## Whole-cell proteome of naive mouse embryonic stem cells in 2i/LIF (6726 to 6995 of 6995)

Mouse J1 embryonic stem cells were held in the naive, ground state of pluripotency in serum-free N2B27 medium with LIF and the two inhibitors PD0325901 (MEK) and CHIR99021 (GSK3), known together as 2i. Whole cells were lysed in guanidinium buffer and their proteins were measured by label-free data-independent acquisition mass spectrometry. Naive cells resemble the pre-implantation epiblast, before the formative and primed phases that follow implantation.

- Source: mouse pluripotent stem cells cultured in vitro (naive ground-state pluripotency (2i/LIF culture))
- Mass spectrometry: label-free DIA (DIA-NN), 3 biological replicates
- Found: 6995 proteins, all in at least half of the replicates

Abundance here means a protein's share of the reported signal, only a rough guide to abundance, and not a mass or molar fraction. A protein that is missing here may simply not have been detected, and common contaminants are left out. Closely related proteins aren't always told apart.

rank,gene,accession,protein,abundance (ppm),seen in
6726,Dtna,Q9D2N4,Dystrobrevin alpha,1.5,3/3
6727,Arhgef16,Q3U5C8,Rho guanine nucleotide exchange factor 16,1.5,3/3
6728,Lyst,P97412,Lysosomal-trafficking regulator,1.5,3/3
6729,Prdm14,E9Q3T6,PR domain zinc finger protein 14,1.5,2/3
6730,Rev3l,Q61493,DNA polymerase zeta catalytic subunit,1.5,3/3
6731,Tubb4a,Q9D6F9,Tubulin beta-4A chain,1.5,2/3
6732,Pdf,S4R2K0,"Peptide deformylase, mitochondrial",1.5,3/3
6733,Slco4a1,Q8K078,Solute carrier organic anion transporter family member 4A1,1.5,3/3
6734,Foxr1,Q3UTB7,Forkhead box protein R1,1.5,3/3
6735,Sec14l4,Q8R0F9,SEC14-like protein 4,1.5,2/3
6736,Ccdc57,Q6PHN1,Coiled-coil domain-containing protein 57,1.5,3/3
6737,Prkce,P16054,Protein kinase C epsilon type,1.5,3/3
6738,Rpgr,Q9R0X5,X-linked retinitis pigmentosa GTPase regulator,1.5,3/3
6739,Ints6l,Q8BND4,Integrator complex subunit 6-like,1.5,2/3
6740,Fkbp6,Q91XW8,Inactive peptidyl-prolyl cis-trans isomerase FKBP6,1.5,3/3
6741,Tgfb1,P04202,Transforming growth factor beta-1 proprotein,1.5,3/3
6742,Frmd4b,Q920B0,FERM domain-containing protein 4B,1.5,2/3
6743,Nfat5,Q9WV30,Nuclear factor of activated T-cells 5,1.5,3/3
6744,Mmaa,Q8C7H1,"Methylmalonic aciduria type A homolog, mitochondrial",1.4,3/3
6745,Saraf,Q8R3Q0,Store-operated calcium entry-associated regulatory factor,1.4,3/3
6746,Map3k20,Q9ESL4,Mitogen-activated protein kinase kinase kinase 20,1.4,3/3
6747,Cop1,Q9R1A8,E3 ubiquitin-protein ligase COP1,1.4,3/3
6748,Chn1,Q91V57,N-chimaerin,1.4,3/3
6749,Aurkc,O88445,Aurora kinase C,1.4,3/3
6750,Gxylt1,Q3UHH8,Glucoside xylosyltransferase 1,1.4,3/3
6751,Aggf1,Q7TN31,Angiogenic factor with G patch and FHA domains 1,1.4,3/3
6752,Ablim1,Q8K4G5,Actin-binding LIM protein 1,1.4,3/3
6753,Stau2,Q8CJ67,Double-stranded RNA-binding protein Staufen homolog 2,1.4,3/3
6754,Sergef,Q80YD6,Secretion-regulating guanine nucleotide exchange factor,1.4,3/3
6755,Ccdc85c,E9Q6B2,Coiled-coil domain-containing protein 85C,1.4,3/3
6756,Slc25a36,Q922G0,Solute carrier family 25 member 36,1.4,3/3
6757,Misp,Q9D279,Mitotic interactor and substrate of PLK1,1.4,3/3
6758,Mtfr2,Q8VED8,Mitochondrial fission regulator 2,1.4,3/3
6759,Abi3,Q8BYZ1,ABI gene family member 3,1.4,3/3
6760,Maip1,Q8BHE8,"m-AAA protease-interacting protein 1, mitochondrial",1.4,3/3
6761,Prkd2,Q8BZ03,Serine/threonine-protein kinase D2,1.4,3/3
6762,Gpc3,Q8CFZ4,Glypican-3,1.4,3/3
6763,Sigirr,Q9JLZ8,Single Ig IL-1-related receptor,1.4,3/3
6764,Phkg2,Q9DB30,"Phosphorylase b kinase gamma catalytic chain, liver/testis isoform",1.4,3/3
6765,Tmtc4,Q8BG19,Protein O-mannosyl-transferase TMTC4,1.4,3/3
6766,Fnip2,Q80TD3,Folliculin-interacting protein 2,1.4,3/3
6767,Hspa4l,P48722,Heat shock 70 kDa protein 4L,1.4,2/3
6768,P2rx7,Q9Z1M0,P2X purinoceptor 7,1.4,3/3
6769,Usp42,B2RQC2,Ubiquitin carboxyl-terminal hydrolase 42,1.4,3/3
6770,Chka,O54804,Choline kinase alpha,1.4,2/3
6771,Myo1d,Q5SYD0,Unconventional myosin-Id,1.3,3/3
6772,Mark1,Q8VHJ5,Serine/threonine-protein kinase MARK1,1.3,2/3
6773,Sort1,Q6PHU5,Sortilin,1.3,2/3
6774,R3hdm4,Q4VBF2,R3H domain-containing protein 4,1.3,3/3
6775,Zbtb7b,Q64321,Zinc finger and BTB domain-containing protein 7B,1.3,3/3
6776,Nopchap1,Q9CX66,NOP protein chaperone 1,1.3,3/3
6777,Txndc16,Q7TN22,Thioredoxin domain-containing protein 16,1.3,3/3
6778,Zdhhc3,Q8R173,Palmitoyltransferase ZDHHC3,1.3,3/3
6779,Sanbr,Q68FF0,SANT and BTB domain regulator of class switch recombination,1.3,2/3
6780,Zcchc4,Q8BKW4,rRNA N(6)-adenosine-methyltransferase ZCCHC4,1.3,3/3
6781,Leng1,Q9DB98,Leukocyte receptor cluster member 1 homolog,1.3,3/3
6782,Rab28,Q99KL7,Ras-related protein Rab-28,1.3,3/3
6783,Mlh3,A0A1Y7VMP7,MutL homolog 3,1.3,3/3
6784,D1Pas1,P16381,Putative ATP-dependent RNA helicase Pl10,1.3,3/3
6785,Ptpn14,Q62130,Tyrosine-protein phosphatase non-receptor type 14,1.3,2/3
6786,Ift25,Q9D6H2,Intraflagellar transport protein 25 homolog,1.3,2/3
6787,Smurf2,A2A5Z6,E3 ubiquitin-protein ligase SMURF2,1.3,3/3
6788,Uxs1,Q91XL3,UDP-glucuronic acid decarboxylase 1,1.3,3/3
6789,Otx2,P80206,Homeobox protein OTX2,1.3,2/3
6790,Gstm6,O35660,Glutathione S-transferase Mu 6,1.3,2/3
6791,Smpd2,O70572,Sphingomyelin phosphodiesterase 2,1.3,3/3
6792,Cox10,Q8CFY5,"Protoheme IX farnesyltransferase, mitochondrial",1.3,2/3
6793,Nfatc4,Q8K120,"Nuclear factor of activated T-cells, cytoplasmic 4",1.2,3/3
6794,Fancm,Q8BGE5,Fanconi anemia group M protein homolog,1.2,2/3
6795,Tnk1,Q99ML2,Non-receptor tyrosine-protein kinase TNK1,1.2,3/3
6796,Rufy2,Q8R4C2,RUN and FYVE domain-containing protein 2,1.2,3/3
6797,Hps5,P59438,BLOC-2 complex member HPS5,1.2,3/3
6798,Cnot6,Q8K3P5,CCR4-NOT transcription complex subunit 6,1.2,3/3
6799,Nbeal1,E9PYP2,Neurobeachin-like 1,1.2,3/3
6800,Znf496,Q5SXI5,Zinc finger protein 496,1.2,3/3
6801,Tnip2,Q99JG7,TNFAIP3-interacting protein 2,1.2,3/3
6802,Ambra1,A2AH22,Activating molecule in BECN1-regulated autophagy protein 1,1.2,3/3
6803,Usp46,P62069,Ubiquitin carboxyl-terminal hydrolase 46,1.2,3/3
6804,Mutyh,Q99P21,Adenine DNA glycosylase,1.2,2/3
6805,Bloc1s5,Q8R015,Biogenesis of lysosome-related organelles complex 1 subunit 5,1.2,2/3
6806,Gskip,Q8BGR8,GSK3B-interacting protein,1.2,3/3
6807,Lad1,P57016,Ladinin-1,1.2,3/3
6808,Rfwd3,Q8CIK8,E3 ubiquitin-protein ligase RFWD3,1.2,3/3
6809,Znhit1,Q8R331,Zinc finger HIT domain-containing protein 1,1.2,2/3
6810,Capn7,Q9R1S8,Calpain-7,1.2,3/3
6811,Dip2c,B2RQ71,Dip2c protein,1.2,2/3
6812,Ssh1,Q76I79,Protein phosphatase Slingshot homolog 1,1.2,3/3
6813,Vangl1,Q80Z96,Vang-like protein 1,1.2,3/3
6814,Lrrcc1,Q69ZB0,Leucine-rich repeat and coiled-coil domain-containing protein 1,1.2,2/3
6815,Srek1ip1,Q4V9W2,Protein SREK1IP1,1.2,3/3
6816,Lonrf1,D3YY23,LON peptidase N-terminal domain and RING finger protein 1,1.1,3/3
6817,Fam221a,Q8C790,Protein FAM221A,1.1,3/3
6818,Rcor3,A0A0A6YXM5,REST corepressor 3,1.1,2/3
6819,Arhgap26,Q6ZQ82,Rho GTPase-activating protein 26,1.1,3/3
6820,Ccdc28a,G3UX80,Coiled-coil domain-containing 28A,1.1,3/3
6821,Per1,O35973,Period circadian protein homolog 1,1.1,2/3
6822,Lyrm7,Q9DA03,Complex III assembly factor LYRM7,1.1,3/3
6823,Wfdc2,Q9DAU7,WAP four-disulfide core domain protein 2,1.1,3/3
6824,Kifc3,O35231,Kinesin-like protein KIFC3,1.1,3/3
6825,Mtmr6,Q8VE11,"Phosphatidylinositol-3,5-bisphosphate 3-phosphatase MTMR6",1.1,3/3
6826,Asnsd1,Q8BFS9,Asparagine synthetase domain-containing protein 1,1.1,3/3
6827,Myo9b,A0A1D5RLD1,Unconventional myosin-IXb,1.1,2/3
6828,Trim44,Q9QXA7,Tripartite motif-containing protein 44,1.1,3/3
6829,Serac1,Q3U213,Protein SERAC1,1.1,2/3
6830,Scai,Q8C8N2,Protein SCAI,1.1,3/3
6831,Dync2i2,Q5U4F6,Cytoplasmic dynein 2 intermediate chain 2,1.1,3/3
6832,Slc7a6,Q8BGK6,Y+L amino acid transporter 2,1.1,3/3
6833,Gnptab,Q69ZN6,N-acetylglucosamine-1-phosphotransferase subunits alpha/beta,1.1,2/3
6834,Vps13b,Q80TY5,Intermembrane lipid transfer protein VPS13B,1.1,2/3
6835,Inf2,Q0GNC1,Inverted formin-2,1.1,2/3
6836,Stk32a,Q8BGW6,Serine/threonine-protein kinase 32A,1,3/3
6837,D17h6s53e,Q9Z1R4,Uncharacterized protein C6orf47 homolog,1,3/3
6838,Sesn1,E9PXR3,Sestrin-1,1,3/3
6839,Dlgap3,Q6PFD5,Disks large-associated protein 3,1,3/3
6840,Gpc6,Q9R087,Glypican-6,1,3/3
6841,Rad51d,O55230,DNA repair protein RAD51 homolog 4,1,3/3
6842,Lrig2,Q52KR2,Leucine-rich repeats and immunoglobulin-like domains protein 2,1,3/3
6843,Msl3b,G3X992,MSL complex subunit 3B,1,2/3
6844,Cep20,Q9CZS3,Centrosomal protein 20,1,2/3
6845,Pygo2,Q3V113,Pygopus 2,1,3/3
6846,Trex1,Q91XB0,Three-prime repair exonuclease 1,1,3/3
6847,Tapt1,Q4VBD2,Transmembrane anterior posterior transformation protein 1,1,3/3
6848,Rab40c,Q8VHQ4,Ras-related protein Rab-40C,1,3/3
6849,Rev1,Q920Q2,DNA repair protein REV1,1,2/3
6850,Dmxl2,Q8BPN8,DmX-like protein 2,0.99,2/3
6851,Rwdd2b,Q99M03,RWD domain-containing protein 2B,0.99,2/3
6852,Esrra,O08580,Steroid hormone receptor ERR1,0.98,3/3
6853,Sdhc,Q9CZB0,"Succinate dehydrogenase cytochrome b560 subunit, mitochondrial",0.98,3/3
6854,Armcx3,Q8BHS6,Armadillo repeat-containing X-linked protein 3,0.98,2/3
6855,Zfp345,A2AQA1,Zinc finger protein 345,0.98,2/3
6856,Usp21,Q9QZL6,Ubiquitin carboxyl-terminal hydrolase 21,0.97,2/3
6857,Zfp120,Q8BZW4,Zinc finger protein 120,0.97,3/3
6858,Ptpn9,O35239,Tyrosine-protein phosphatase non-receptor type 9,0.96,3/3
6859,Psmg4,P0C7N9,Proteasome assembly chaperone 4,0.95,3/3
6860,Mycn,P03966,N-myc proto-oncogene protein,0.95,2/3
6861,Rnf135,Q9CWS1,E3 ubiquitin-protein ligase RNF135,0.93,3/3
6862,Ercc6l2,Q9JIM3,DNA excision repair protein ERCC-6-like 2,0.93,3/3
6863,Slc1a4,O35874,Neutral amino acid transporter A,0.93,3/3
6864,Rttn,Q8R4Y8,Rotatin,0.92,2/3
6865,Adgrl2,Q8JZZ7,Adhesion G protein-coupled receptor L2,0.92,2/3
6866,Abhd6,Q8R2Y0,Monoacylglycerol lipase ABHD6,0.91,2/3
6867,Usp32,F8VPZ3,Ubiquitin carboxyl-terminal hydrolase 32,0.91,3/3
6868,Cenpm,Q9CQA0,Centromere protein M,0.91,3/3
6869,Setbp1,Q9Z180,SET-binding protein,0.9,3/3
6870,Limk1,P53668,LIM domain kinase 1,0.9,3/3
6871,B3gntl1,Q3U129,Queuosine-tRNA galactosyltransferase,0.89,3/3
6872,Phlpp1,Q8CHE4,PH domain leucine-rich repeat-containing protein phosphatase 1,0.89,3/3
6873,Cmip,Q9D486,C-Maf-inducing protein,0.89,2/3
6874,Clptm1l,Q8BXA5,Lipid scramblase CLPTM1L,0.89,2/3
6875,Dock4,P59764,Dedicator of cytokinesis protein 4,0.88,3/3
6876,Cntrl,A2AL36,Centriolin,0.88,3/3
6877,Coa8,Q9CQW7,Cytochrome c oxidase assembly factor 8,0.88,3/3
6878,Atp5if1,O35143,"ATPase inhibitor, mitochondrial",0.87,3/3
6879,Macrod1,Q922B1,ADP-ribose glycohydrolase MACROD1,0.87,3/3
6880,Asxl2,Q8BZ32,Putative Polycomb group protein ASXL2,0.86,2/3
6881,Ptpn3,A2ALK8,Tyrosine-protein phosphatase non-receptor type 3,0.85,3/3
6882,Mllt3,A2AM29,Protein AF-9,0.85,3/3
6883,Zfp64,Q99KE8,Zinc finger protein 64,0.85,3/3
6884,Bmp2k,Q91Z96,BMP-2-inducible protein kinase,0.85,3/3
6885,Mark4,Q8CIP4,MAP/microtubule affinity-regulating kinase 4,0.84,3/3
6886,Fhip2b,Q80YR2,FHF complex subunit HOOK-interacting protein 2B,0.84,2/3
6887,Nudt7,Q99P30,Peroxisomal coenzyme A diphosphatase NUDT7,0.83,2/3
6888,Atraid,Q6PGD0,All-trans retinoic acid-induced differentiation factor,0.83,2/3
6889,Slc39a14,Q75N73,Metal cation symporter ZIP14,0.83,2/3
6890,Dnph1,Q80VJ3,5-hydroxymethyl-dUMP N-hydrolase,0.82,3/3
6891,Rraga,Q80X95,Ras-related GTP-binding protein A,0.81,3/3
6892,Znf521,Q6KAS7,Zinc finger protein 521,0.8,2/3
6893,Neo1,P97798,Neogenin,0.8,2/3
6894,Zbtb12,Q9Z150,Zinc finger and BTB domain-containing 12,0.8,2/3
6895,Cdk10,Q3UMM4,Cyclin-dependent kinase 10,0.79,3/3
6896,Pdp1,Q3UV70,"[Pyruvate dehydrogenase [acetyl-transferring]]-phosphatase 1, mitochondrial",0.78,2/3
6897,Gorasp1,Q91X51,Golgi reassembly-stacking protein 1,0.78,2/3
6898,Polg2,Q9QZM2,DNA polymerase subunit gamma-2,0.78,2/3
6899,Zfp105,G3X9I0,Zinc finger protein 105,0.78,2/3
6900,Fbh1,Q8K2I9,F-box DNA helicase 1,0.77,2/3
6901,Pomk,Q3TUA9,Protein O-mannose kinase,0.77,3/3
6902,Rasa3,Q60790,Ras GTPase-activating protein 3,0.77,2/3
6903,Fmc1,Q9CR13,Protein FMC1 homolog,0.76,2/3
6904,Abhd1,Q9QZC8,Protein ABHD1,0.76,2/3
6905,Btbd2,E9PY28,BTB (POZ) domain-containing 2,0.75,3/3
6906,Selenoo,Q9DBC0,"Protein adenylyltransferase SelO, mitochondrial",0.75,2/3
6907,Gpank1,Q61858,G patch domain and ankyrin repeat-containing protein 1,0.74,3/3
6908,Med13l,Q6JPI3,Mediator of RNA polymerase II transcription subunit 13-like,0.74,2/3
6909,Mast4,Q811L6,Microtubule-associated serine/threonine-protein kinase 4,0.74,2/3
6910,Gpcpd1,Q8C0L9,Glycerophosphocholine phosphodiesterase GPCPD1,0.74,2/3
6911,Zfp977,L7N2E7,Zinc finger protein 977,0.74,3/3
6912,Fignl2,J3QK54,Fidgetin-like protein 2,0.73,2/3
6913,Ptgis,O35074,Prostacyclin synthase,0.73,2/3
6914,Magi3,Q9EQJ9,"Membrane-associated guanylate kinase, WW and PDZ domain-containing protein 3",0.71,3/3
6915,Ttc17,E9PVB5,Tetratricopeptide repeat protein 17,0.71,2/3
6916,Senp5,Q6NXL6,Sentrin-specific protease 5,0.7,3/3
6917,D930020B18Rik,D3Z3G0,RIKEN cDNA D930020B18 gene,0.69,3/3
6918,Ttpal,Q9D3D0,Alpha-tocopherol transfer protein-like,0.69,2/3
6919,Amotl1,Q9D4H4,Angiomotin-like protein 1,0.68,2/3
6920,Wwc1,Q5SXA9,Protein KIBRA,0.68,3/3
6921,Pomt1,Q8R2R1,Protein O-mannosyl-transferase 1,0.68,2/3
6922,Sacs,Q9JLC8,Sacsin,0.68,3/3
6923,Zfp729b,Q80VN4,AA987161 protein,0.68,2/3
6924,Gstm3,P19639,Glutathione S-transferase Mu 3,0.67,2/3
6925,Znf335,A2A5K6,Zinc finger protein 335,0.67,2/3
6926,Polm,Q9JIW4,DNA-directed DNA/RNA polymerase mu,0.66,3/3
6927,Camkv,Q3UHL1,CaM kinase-like vesicle-associated protein,0.65,3/3
6928,4933427D14Rik,A0A0R4J1C3,"Predicted gene, 43951",0.65,3/3
6929,Cacna1a,P97445,Voltage-dependent P/Q-type calcium channel subunit alpha-1A,0.65,2/3
6930,Inpp5k,Q8C5L6,Inositol polyphosphate 5-phosphatase K,0.65,3/3
6931,Zik1,Q80YP6,Zinc finger protein interacting with ribonucleoprotein K,0.63,3/3
6932,Gm35315,A0A1B0GRI2,"Predicted gene, 35315",0.63,3/3
6933,Sgsm3,Q8VCZ6,Small G protein signaling modulator 3,0.62,3/3
6934,Zfp87,Q8K2A4,Zinc finger protein 87,0.62,2/3
6935,Ocln,Q61146,Occludin,0.61,2/3
6936,Sptbn4,E9PX29,Spectrin beta chain,0.6,2/3
6937,Bltp1,A2AAE1,Bridge-like lipid transfer protein family member 1,0.6,3/3
6938,Msl3,Q9WVG9,MSL complex subunit 3,0.6,2/3
6939,Ptpmt1,Q66GT5,Phosphatidylglycerophosphatase and protein-tyrosine phosphatase 1,0.59,3/3
6940,Fmnl2,A2APV2,Formin-like protein 2,0.58,2/3
6941,Gprasp2,Q8BUY8,G-protein coupled receptor-associated sorting protein 2,0.57,3/3
6942,Pik3cb,Q8BTI9,"Phosphatidylinositol 4,5-bisphosphate 3-kinase catalytic subunit beta isoform",0.57,3/3
6943,Homez,Q80W88,Homeobox and leucine zipper protein Homez,0.56,3/3
6944,Afap1,Q80YS6,Actin filament-associated protein 1,0.55,2/3
6945,Zer1,Q80ZJ6,Protein zer-1 homolog,0.55,3/3
6946,Hspa12a,Q8K0U4,Heat shock 70 kDa protein 12A,0.55,2/3
6947,Ppp1r35,Q9D8C8,Protein phosphatase 1 regulatory subunit 35,0.53,3/3
6948,Tspyl1,O88852,Testis-specific Y-encoded-like protein 1,0.52,2/3
6949,Trim35,Q8C006,E3 ubiquitin-protein ligase TRIM35,0.52,2/3
6950,Lpcat4,Q6NVG1,Lysophospholipid acyltransferase LPCAT4,0.51,2/3
6951,Ctnnd2,O35927,Catenin delta-2,0.51,3/3
6952,Tmem242,Q8VCR3,Transmembrane protein 242,0.51,2/3
6953,Foxr2,Q3UM89,Forkhead box protein R2,0.5,2/3
6954,Ccdc102a,Q3TMW1,Coiled-coil domain-containing protein 102A,0.5,2/3
6955,Ston2,Q8BZ60,Stonin-2,0.49,3/3
6956,Tlcd2,Q8VC26,TLC domain-containing protein 2,0.49,2/3
6957,Zfp760,E9QAF5,Zinc finger protein 760,0.46,3/3
6958,Irf6,P97431,Interferon regulatory factor 6,0.44,3/3
6959,Pik3r2,O08908,Phosphatidylinositol 3-kinase regulatory subunit beta,0.44,3/3
6960,Ptov1,Q91VU8,Prostate tumor-overexpressed gene 1 protein homolog,0.43,3/3
6961,Vav2,Q60992,Guanine nucleotide exchange factor VAV2,0.42,3/3
6962,Faap100,A2ACJ2,Fanconi anemia core complex-associated protein 100,0.42,2/3
6963,Zxdc,Q8C8V1,Zinc finger protein ZXDC,0.42,2/3
6964,Cdr2,P97817,Cerebellar degeneration-related protein 2,0.41,2/3
6965,Cenpw,Q3URR0,Centromere protein W,0.4,2/3
6966,Atn1,O35126,Atrophin-1,0.39,3/3
6967,Gm49359,Q14DI0,"Predicted gene, 49359",0.39,3/3
6968,Ncoa4,Q5U4H9,Nuclear receptor coactivator 4,0.38,3/3
6969,Ptprg,Q05909,Receptor-type tyrosine-protein phosphatase gamma,0.38,3/3
6970,Dmrt1,Q9QZ59,Doublesex- and mab-3-related transcription factor 1,0.37,2/3
6971,Tspan31,Q9CQ88,Tetraspanin-31,0.36,3/3
6972,Epha3,P29319,Ephrin type-A receptor 3,0.35,3/3
6973,Dcun1d2,Q8BZJ7,DCN1-like protein 2,0.35,2/3
6974,Itgb5,O70309,Integrin beta-5,0.34,2/3
6975,Spata6,Q3U6K5,Spermatogenesis-associated protein 6,0.3,2/3
6976,Nfkbil1,O88995,NF-kappa-B inhibitor-like protein 1,0.29,3/3
6977,Cfap20dc,Q6P2K3,Protein CFAP20DC,0.29,3/3
6978,Gm32717,A0A1W2P7S8,"Predicted gene, 32717",0.26,2/3
6979,Lig4,Q8BTF7,DNA ligase 4,0.26,3/3
6980,Iftap,Q9CQI4,Intraflagellar transport-associated protein,0.25,2/3
6981,Cnep1r1,Q3UJ81,Nuclear envelope phosphatase-regulatory subunit 1,0.24,3/3
6982,Pygl,Q9ET01,"Glycogen phosphorylase, liver form",0.24,2/3
6983,Cdan1,Q8CC12,Codanin-1,0.23,2/3
6984,Baiap2l1,Q9DBJ3,BAR/IMD domain-containing adapter protein 2-like 1,0.19,3/3
6985,Tbc1d20,Q9D9I4,TBC1 domain family member 20,0.19,2/3
6986,Zfp955a,Q80XR7,"Zinc finger protein 422, related sequence 1",0.19,2/3
6987,Ptp4a2,O70274,Protein tyrosine phosphatase type IVA 2,0.16,3/3
6988,Notch3,Q61982,Neurogenic locus notch homolog protein 3,0.14,2/3
6989,Znf146,Q8BQN6,Zinc finger protein OZF,0.12,2/3
6990,Gata4,Q08369,Transcription factor GATA-4,0.11,2/3
6991,Rassf8,Q8CJ96,Ras association domain-containing protein 8,0.11,2/3
6992,Sag,P20443,S-arrestin,0.11,2/3
6993,Cbx6,Q9DBY5,Chromobox protein homolog 6,0.1,2/3
6994,Q3TEI4,Q3TEI4,Uncharacterized protein C15orf39 homolog,0.076,2/3
6995,Ccdc191,J3QQ27,Coiled-coil domain-containing 191,0.047,2/3